RRP40 (Exosome complex component RRP40), Saccharomyces cerevisiae [Q08285]

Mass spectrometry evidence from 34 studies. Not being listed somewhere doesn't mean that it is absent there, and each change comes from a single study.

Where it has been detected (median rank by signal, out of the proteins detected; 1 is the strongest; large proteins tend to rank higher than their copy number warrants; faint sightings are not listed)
* cultured cells; #1900 of 3800 (33 studies, middle half 1600 to 2400)

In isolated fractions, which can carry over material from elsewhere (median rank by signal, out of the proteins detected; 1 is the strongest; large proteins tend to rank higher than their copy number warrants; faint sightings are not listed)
* cultured cells, 78,000 g pellet; #630 of 2800 (1 study)

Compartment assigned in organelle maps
* nucleus; yeast cells

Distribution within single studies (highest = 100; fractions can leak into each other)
* fractions of cultured cells: 78,000 g pellet 100, cytosol 58, 24,000 g pellet 56, 1,000 g pellet 41, down to 6,000 g pellet 28

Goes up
* Saccharomyces cerevisiae cells | 2 h recovery vs YPE growth, wild type | 1.7x (n=3)

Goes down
* wild-type Saccharomyces cerevisiae cells grown in SCD medium | tunicamycin (4 h) vs untreated | 1.5x (n=4)